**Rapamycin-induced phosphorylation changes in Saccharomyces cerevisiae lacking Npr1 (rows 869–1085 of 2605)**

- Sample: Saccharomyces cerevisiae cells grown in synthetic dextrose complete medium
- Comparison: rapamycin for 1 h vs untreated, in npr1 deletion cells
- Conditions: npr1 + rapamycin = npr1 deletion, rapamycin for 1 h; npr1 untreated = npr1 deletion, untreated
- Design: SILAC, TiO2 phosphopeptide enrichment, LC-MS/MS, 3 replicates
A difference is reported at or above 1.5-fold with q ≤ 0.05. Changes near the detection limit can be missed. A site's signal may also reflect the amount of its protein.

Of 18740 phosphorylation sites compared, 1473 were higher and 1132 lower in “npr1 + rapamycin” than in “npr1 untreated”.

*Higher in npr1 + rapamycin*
gene	residue	accession	description	factor	consistent replicates	q
STH1	S1045	P32597	Nuclear protein STH1/NPS1	2.4×	3/3	0.01
SRL3	T14	P36167	Protein SRL3	2.4×	3/3	0.01
YBR225W	S533	P38321	Uncharacterized protein YBR225W	2.4×	3/3	0.01
SWH1	T495	P35845	Oxysterol-binding protein homolog 1	2.4×	3/3	0.04
KSP1	S631	P38691	Serine/threonine-protein kinase KSP1	2.4×	3/3	0.01
AGP1	S84	P25376	General amino acid permease AGP1	2.4×	3/3	0.01
YOR020W-A	S71	Q3E824	Uncharacterized protein YOR020W-A	2.4×	3/3	0.02
ESC1	S526	Q03661	Silent chromatin protein ESC1	2.4×	2/2	0.03
FAR3	S69	P46671	Factor arrest protein 3	2.4×	2/2	0.04
INP53	T1061	Q12271	Polyphosphatidylinositol phosphatase INP53	2.4×	3/3	0.01
YPR172W	T101	Q06608	Pyridoxamine 5'-phosphate oxidase homolog	2.4×	3/3	0.01
YLR257W	S66	Q06146	Uncharacterized protein YLR257W	2.4×	3/3	0.02
CCC1	S31	P47818	Protein CCC1	2.4×	3/3	0.02
MET6	S242	P05694	5-methyltetrahydropteroyltriglutamate--homocysteine methyltransferase	2.4×	2/2	0.03
TMC1	S43	Q08422	AN1-type zinc finger protein TMC1	2.4×	3/3	0.02
TAF12	T141	Q03761	SAGA complex/transcription factor TFIID complex subunit TAF12	2.4×	2/2	0.03
PCL7	S44	P40186	PHO85 cyclin-7	2.4×	2/2	0.03
HSP104	S547	P31539	Heat shock protein 104	2.4×	2/2	0.03
LTV1	S98	P34078	Protein LTV1	2.4×	3/3	0.03
FAB1	T1691	P34756	1-phosphatidylinositol 3-phosphate 5-kinase FAB1	2.4×	3/3	0.01
GAL11	S803	P19659	Mediator of RNA polymerase II transcription subunit 15	2.4×	2/2	0.03
EAP1	T391	P36041	Protein EAP1	2.4×	3/3	0.01
ROG3	S473	P43602	Protein ROG3	2.4×	2/2	0.03
TYW1	T803	Q08960	S-adenosyl-L-methionine-dependent tRNA 4-demethylwyosine synthase	2.4×	2/2	0.03
LIA1	S169	P47120	Deoxyhypusine hydroxylase	2.4×	3/3	0.05
SSD1	Y688	P24276	Protein SSD1	2.4×	2/2	0.03
PAL1	T304	Q05518	Protein PAL1	2.4×	2/2	0.03
LDB19	S113	Q12502	Protein LDB19	2.4×	2/2	0.03
YGR126W	T152	P53274	Uncharacterized protein YGR126W	2.4×	3/3	0.02
ALY2	S8	P47029	Arrestin-related trafficking adapter 3	2.4×	2/2	0.03
TIF4632	S474	P39936	Eukaryotic initiation factor 4F subunit p130	2.4×	3/3	0.01
YDR338C	S134	Q05497	Uncharacterized transporter YDR338C	2.3×	3/3	0.03
DIP5	S22	P53388	Dicarboxylic amino acid permease	2.3×	3/3	0.02
SKM1	S205	Q12469	Serine/threonine-protein kinase SKM1	2.3×	3/3	0.03
RPH1	S425	P39956	DNA damage-responsive transcriptional repressor RPH1	2.3×	3/3	0.02
KIN82	S292	P25341	Serine/threonine-protein kinase KIN82	2.3×	3/3	0.02
HMS1	S218	Q12398	Probable transcription factor HMS1	2.3×	3/3	0.01
ARP8	S70	Q12386	Actin-like protein ARP8	2.3×	3/3	0.02
VHC1	S975	P38329	Vacuolar cation-chloride cotransporter 1	2.3×	2/2	0.04
DED1	S572	P06634	ATP-dependent RNA helicase DED1	2.3×	3/3	0.01
SIS2	S121	P36024	Phosphopantothenoylcysteine decarboxylase subunit SIS2	2.3×	3/3	0.03
RSC2	S678	Q06488	Chromatin structure-remodeling complex subunit RSC2	2.3×	3/3	0.03
NOB1	S367	Q08444	20S-pre-rRNA D-site endonuclease NOB1	2.3×	3/3	0.02
CRP1	T182	P38845	Cruciform DNA-recognizing protein 1	2.3×	3/3	0.01
ISW1	T694	P38144	ISWI chromatin-remodeling complex ATPase ISW1	2.3×	2/2	0.03
MNR2	S152	P35724	Manganese resistance protein MNR2	2.3×	3/3	0.01
YHL008C	T511	P38750	Uncharacterized transporter YHL008C	2.3×	3/3	0.01
AFR1	S79	P33304	Protein AFR1	2.3×	3/3	0.02
PIK1	T233	P39104	Phosphatidylinositol 4-kinase PIK1	2.3×	2/2	0.03
SHP1	T331	P34223	UBX domain-containing protein 1	2.3×	3/3	0.01
ATG22	S517	P25568	Autophagy-related protein 22	2.3×	3/3	0.02
TSL1	S336	P38427	Trehalose synthase complex regulatory subunit TSL1	2.3×	2/2	0.03
TWF1	S172	P53250	Twinfilin-1	2.3×	3/3	0.02
DCP2	S746	P53550	m7GpppN-mRNA hydrolase	2.3×	3/3	0.02
YJL163C	S64	P46996	Uncharacterized membrane protein YJL163C	2.3×	3/3	0.01
MAF1	S159	P41910	Repressor of RNA polymerase III transcription MAF1	2.3×	3/3	0.02
BOI1	S141	P38041	BEM1-interacting protein 1	2.3×	3/3	0.02
GZF3	S473	P42944	Protein GZF3	2.3×	3/3	0.01
GAL11	T163	P19659	Mediator of RNA polymerase II transcription subunit 15	2.3×	3/3	0.03
SEC16	S1760	P48415	COPII coat assembly protein SEC16	2.3×	3/3	0.03
ROD1	T606	Q02805	Protein ROD1	2.3×	2/2	0.03
YIR016W	S116	P40572	Uncharacterized protein YIR016W	2.3×	3/3	0.02
SPA2	S1076	P23201	Protein SPA2	2.3×	3/3	0.02
KNS1	S277	P32350	Dual specificity protein kinase KNS1	2.3×	2/2	0.04
SMY2	S128	P32909	Protein SMY2	2.3×	2/2	0.04
YDR239C	S380	Q03780	Uncharacterized protein YDR239C	2.3×	2/2	0.03
RSC1	S670	P53236	Chromatin structure-remodeling complex subunit RSC1	2.3×	3/3	0.02
SRL3	S224	P36167	Protein SRL3	2.3×	3/3	0.02
RHO4	T47	Q00246	GTP-binding protein RHO4	2.3×	3/3	0.02
PRS5	S123	Q12265	Ribose-phosphate pyrophosphokinase 5	2.3×	3/3	0.02
TPO4	S44	Q12256	Polyamine transporter 4	2.3×	3/3	0.02
ARK1	T509	P53974	Actin-regulating kinase 1	2.3×	3/3	0.02
SAC7	S650	P17121	GTPase-activating protein SAC7	2.3×	2/2	0.03
YPL247C	S61	Q12523	WD repeat-containing protein YPL247C	2.3×	3/3	0.02
TDA1	T3	Q03533	Serine/threonine-protein kinase TDA1	2.3×	2/2	0.04
SDH8	S83	P38345	Succinate dehydrogenase assembly factor 4, mitochondrial	2.3×	3/3	0.01
YLR257W	S128	Q06146	Uncharacterized protein YLR257W	2.3×	3/3	0.01
YLR257W	S49	Q06146	Uncharacterized protein YLR257W	2.3×	3/3	0.02
NET1	S228	P47035	Nucleolar protein NET1	2.3×	2/2	0.03
TSL1	S337	P38427	Trehalose synthase complex regulatory subunit TSL1	2.3×	3/3	0.01
RPH1	S426	P39956	DNA damage-responsive transcriptional repressor RPH1	2.3×	3/3	0.03
YLR257W	T164	Q06146	Uncharacterized protein YLR257W	2.2×	3/3	0.02
KIN82	S203	P25341	Serine/threonine-protein kinase KIN82	2.2×	3/3	0.01
GAL11	S796 and/or T800	P19659	Mediator of RNA polymerase II transcription subunit 15	2.2×	2/2	0.03
GIP3	T406	Q03016	GLC7-interacting protein 3	2.2×	2/2	0.04
GIP3	S403	Q03016	GLC7-interacting protein 3	2.2×	2/2	0.04
TCB1	T1147	Q12466	Tricalbin-1	2.2×	3/3	0.02
VHS3	S188	Q08438	Phosphopantothenoylcysteine decarboxylase subunit VHS3	2.2×	2/2	0.04
ASN1	S261	P49089	Asparagine synthetase [glutamine-hydrolyzing] 1	2.2×	2/2	0.04
HAL1	S242	Q01766	Halotolerance protein HAL1	2.2×	3/3	0.02
PAR32	S246	Q12515	Protein PAR32	2.2×	3/3	0.01
FUN12	T386	P39730	Eukaryotic translation initiation factor 5B	2.2×	2/2	0.04
FAB1	S197	P34756	1-phosphatidylinositol 3-phosphate 5-kinase FAB1	2.2×	3/3	0.03
NGR1	T637	P32831	Negative growth regulatory protein NGR1	2.2×	3/3	0.01
KIN82	S642	P25341	Serine/threonine-protein kinase KIN82	2.2×	3/3	0.02
PKH1	S493	Q03407	Serine/threonine-protein kinase PKH1	2.2×	2/2	0.03
CAF20	S78	P12962	Cap-associated protein CAF20	2.2×	3/3	0.01
BOS1	S160	P25385	Protein transport protein BOS1	2.2×	2/2	0.03
AKL1	S435	P38080	Serine/threonine-protein kinase AKL1	2.2×	2/2	0.04
GET2	S45	P40056	Golgi to ER traffic protein 2	2.2×	2/2	0.03
TGL4	S715	P36165	Triacylglycerol lipase 4	2.2×	2/2	0.03
SNU66	T575	Q12420	66 kDa U4/U6.U5 small nuclear ribonucleoprotein component	2.2×	3/3	0.01
LRG1	T18	P35688	Rho-GTPase-activating protein LRG1	2.2×	2/2	0.03
SUM1	T313	P46676	Suppressor of mar1-1 protein	2.2×	3/3	0.03
SSK1	S193	Q07084	Osmolarity two-component system protein SSK1	2.2×	3/3	0.03
FUN30	T131	P31380	ATP-dependent helicase FUN30	2.2×	3/3	0.02
GYP1	S91	Q08484	GTPase-activating protein GYP1	2.2×	3/3	0.02
YAP1	T165	P19880	AP-1-like transcription factor YAP1	2.2×	2/2	0.05
YSC84	S277	P32793	Protein YSC84	2.2×	3/3	0.02

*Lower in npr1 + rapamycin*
symbol	residue	accession	protein name	factor	consistent replicates	q
NMD5	S977	P46970	Nonsense-mediated mRNA decay protein 5	2.1×	3/3	0.02
SIP1	S331	P32578	SNF1 protein kinase subunit beta-1	2.1×	3/3	0.03
CAB3	S81	P36076	Coenzyme A biosynthesis protein 3	2.1×	3/3	0.01
HLR1	S196	Q04429	Protein HLR1	2.1×	2/2	0.03
SAK1	T96	P38990	SNF1-activating kinase 1	2.1×	2/2	0.04
CDC20	S173	P26309	APC/C activator protein CDC20	2.1×	3/3	0.02
SIP1	S643	P32578	SNF1 protein kinase subunit beta-1	2.1×	3/3	0.02
NUP145	S251	P49687	Nucleoporin NUP145	2.1×	3/3	0.02
ALD4	S96	P46367	Potassium-activated aldehyde dehydrogenase, mitochondrial	2.1×	3/3	0.02
NCS2	S309	P53923	Cytoplasmic tRNA 2-thiolation protein 2	2.1×	3/3	0.02
CYR1	S60	P08678	Adenylate cyclase	2.1×	2/2	0.04
SMC4	Y73	Q12267	Structural maintenance of chromosomes protein 4	2.1×	2/2	0.03
VTC2	S196	P43585	Vacuolar transporter chaperone complex subunit 2	2×	3/3	0.02
AVO1	S315	Q08236	Target of rapamycin complex 2 subunit AVO1	2×	3/3	0.02
MKS1	S276	P34072	Negative regulator of RAS-cAMP pathway	2×	3/3	0.02
HLR1	S246	Q04429	Protein HLR1	2×	2/2	0.04
TCO89	S497	Q08921	Target of rapamycin complex 1 subunit TCO89	2×	3/3	0.02
SGM1	S27	P47166	Protein SGM1	2×	3/3	0.03
CYR1	S281	P08678	Adenylate cyclase	2×	3/3	0.02
KSP1	S624	P38691	Serine/threonine-protein kinase KSP1	2×	2/2	0.03
MAM3	T617	Q12296	Protein MAM3	2×	3/3	0.05
FAB1	S1712	P34756	1-phosphatidylinositol 3-phosphate 5-kinase FAB1	2×	3/3	0.02
ADR1	T193	P07248	Regulatory protein ADR1	2×	3/3	0.02
FAR1	S114	P21268	Cyclin-dependent kinase inhibitor FAR1	2×	3/3	0.02
SUI3	S57	P09064	Eukaryotic translation initiation factor 2 subunit beta	2×	3/3	0.02
DAL81	S13	P21657	Transcriptional activator protein DAL81	2×	3/3	0.02
CDC123	S354	Q05791	Translation initiation factor eIF2 assembly protein	2×	3/3	0.03
MCA1	S325	Q08601	Metacaspase-1	2×	3/3	0.02
SSN2	S608	P38931	Mediator of RNA polymerase II transcription subunit 13	2×	3/3	0.02
NOC2	S166	P39744	Nucleolar complex protein 2	2×	3/3	0.02
TOP2	S1252	P06786	DNA topoisomerase 2	2×	3/3	0.03
YPR022C	S450	Q12139	Zinc finger protein YPR022C	2×	2/2	0.04
DRE2	S206	P36152	Fe-S cluster assembly protein DRE2	2×	3/3	0.02
AXL2	S734	P38928	Axial budding pattern protein 2	2×	3/3	0.02
NOP19	S165	P53317	Nucleolar protein 19	2×	3/3	0.02
SFG1	T28	Q12507	Superficial pseudohyphal growth protein 1	2×	3/3	0.02
RTG3	S455	P38165	Retrograde regulation protein 3	2×	3/3	0.04
YOL036W	T595	Q08206	Uncharacterized protein YOL036W	2×	2/2	0.03
SEN1	S2025	Q00416	Helicase SEN1	2×	3/3	0.02
ECM21	S510	P38167	Protein ECM21	2×	3/3	0.02
RSA3	S7	Q05942	Ribosome assembly protein 3	2×	3/3	0.02
TPS3	S237	P38426	Trehalose synthase complex regulatory subunit TPS3	2×	2/2	0.04
TCO89	T52	Q08921	Target of rapamycin complex 1 subunit TCO89	2×	3/3	0.02
KCS1	S612	Q12494	Inositol hexakisphosphate kinase 1	2×	3/3	0.04
FUI1	S12	P38196	Uridine permease	2×	3/3	0.02
CRP1	S319	P38845	Cruciform DNA-recognizing protein 1	2×	3/3	0.02
RBG2	S364	P53295	Ribosome-interacting GTPase 2	2×	3/3	0.02
HLR1	S378	Q04429	Protein HLR1	2×	3/3	0.02
NSR1	S405	P27476	Nuclear localization sequence-binding protein	2×	3/3	0.02
STM1	T81	P39015	Suppressor protein STM1	2×	2/2	0.04
FRA1	S56	Q07825	Putative Xaa-Pro aminopeptidase FRA1	2×	3/3	0.02
MRS6	S16	P32864	Rab proteins geranylgeranyltransferase component A	2×	3/3	0.02
SKY1	S358	Q03656	Serine/threonine-protein kinase SKY1	2×	2/2	0.03
TOP1	S15	P04786	DNA topoisomerase 1	2×	3/3	0.02
CDC25	S418	P04821	Cell division control protein 25	2×	3/3	0.02
TFB6	S109	Q08816	General transcription and DNA repair factor IIH subunit TFB6	2×	3/3	0.02
GVP36	S114	P40531	Protein GVP36	2×	3/3	0.02
BNI1	T1138	P41832	Protein BNI1	2×	3/3	0.02
SCP160	S54	P06105	Protein SCP160	2×	3/3	0.02
ALR1	S671	Q08269	Magnesium transporter ALR1	2×	2/2	0.04
ENP2	S465	P48234	Ribosome biogenesis protein ENP2	2×	2/2	0.03
RGP1	T352	P16664	Guanine nucleotide exchange factor subunit RGP1	2×	3/3	0.02
UTP15	T21	Q04305	U3 small nucleolar RNA-associated protein 15	2×	3/3	0.03
CSI2	S330	Q08054	Chitin synthase 3 complex protein CSI2	2×	2/2	0.03
YPK1	T57	P12688	Serine/threonine-protein kinase YPK1	2×	3/3	0.02
MKS1	S558	P34072	Negative regulator of RAS-cAMP pathway	2×	3/3	0.02
DMA2	T88	P53924	E3 ubiquitin-protein ligase DMA2	2×	2/2	0.03
LTV1	S459	P34078	Protein LTV1	2×	2/2	0.04
ALY1	S252	P36117	Arrestin-related trafficking adapter 6	2×	3/3	0.02
TOS2	S367	P50078	Protein TOS2	2×	2/2	0.03
HRP1	S2	Q99383	Nuclear polyadenylated RNA-binding protein 4	2×	3/3	0.03
PUP1	S5	P25043	Proteasome subunit beta type-2	2×	2/2	0.04
NUG1	S486	P40010	Nuclear GTP-binding protein NUG1	2×	2/2	0.03
TMA19	S15	P35691	Translationally-controlled tumor protein homolog	2×	3/3	0.02
UTP14	S424	Q04500	U3 small nucleolar RNA-associated protein 14	2×	3/3	0.02
GAL83	S180	Q04739	SNF1 protein kinase subunit beta-3	2×	3/3	0.02
FUR4	S12	P05316	Uracil permease	2×	3/3	0.02
MCM7	S816	P38132	DNA replication licensing factor MCM7	2×	3/3	0.02
RRP5	S1274	Q05022	rRNA biogenesis protein RRP5	2×	2/2	0.04
SLK19	T265	Q08581	Kinetochore protein SLK19	1.9×	2/2	0.04
FRS2	S311	P15625	Phenylalanine--tRNA ligase alpha subunit	1.9×	3/3	0.02
RPA12	S58	P32529	DNA-directed RNA polymerase I subunit RPA12	1.9×	2/2	0.03
UGX2	S186	P32772	Protein UGX2	1.9×	3/3	0.02
ORC2	T70	P32833	Origin recognition complex subunit 2	1.9×	3/3	0.02
HLR1	S295	Q04429	Protein HLR1	1.9×	2/2	0.03
LAM6	S67	Q08001	Membrane-anchored lipid-binding protein LAM6	1.9×	3/3	0.04
MMP1	S10	Q12372	S-methylmethionine permease 1	1.9×	3/3	0.02
LHP1	S263	P33399	La protein homolog	1.9×	3/3	0.04
UAF30	S218	Q08747	Upstream activation factor subunit UAF30	1.9×	3/3	0.02
TDA11	S42	P38854	Topoisomerase I damage affected protein 11	1.9×	2/2	0.03
FUN30	S28	P31380	ATP-dependent helicase FUN30	1.9×	3/3	0.02
SFP1	S183	P32432	Transcription factor SFP1	1.9×	3/3	0.03
EAP1	S339	P36041	Protein EAP1	1.9×	3/3	0.02
FAR1	S318	P21268	Cyclin-dependent kinase inhibitor FAR1	1.9×	2/2	0.03
DID2	S5	P69771	Vacuolar protein-sorting-associated protein 46	1.9×	2/2	0.04
NUP159	S533	P40477	Nucleoporin NUP159	1.9×	2/2	0.03
RRP36	S50	Q12481	rRNA biogenesis protein RRP36	1.9×	3/3	0.02
RTG3	S123	P38165	Retrograde regulation protein 3	1.9×	2/2	0.03
HRP1	S3	Q99383	Nuclear polyadenylated RNA-binding protein 4	1.9×	3/3	0.02
FKH2	T762	P41813	Fork head protein homolog 2	1.9×	2/2	0.05
ALR1	S217	Q08269	Magnesium transporter ALR1	1.9×	2/2	0.04
SBE2	S83	P42223	Protein SBE2	1.9×	2/2	0.04
TPO2	S50	P53283	Polyamine transporter 2	1.9×	3/3	0.02
DOT6	S423	P40059	Transcriptional regulatory protein DOT6	1.9×	3/3	0.02
SIP1	S599	P32578	SNF1 protein kinase subunit beta-1	1.9×	2/2	0.04
ZRT2	T224	Q12436	Zinc-regulated transporter 2	1.9×	3/3	0.04
SEC16	S759	P48415	COPII coat assembly protein SEC16	1.9×	3/3	0.02
RTK1	S11	Q12100	Probable serine/threonine-protein kinase RTK1	1.9×	3/3	0.04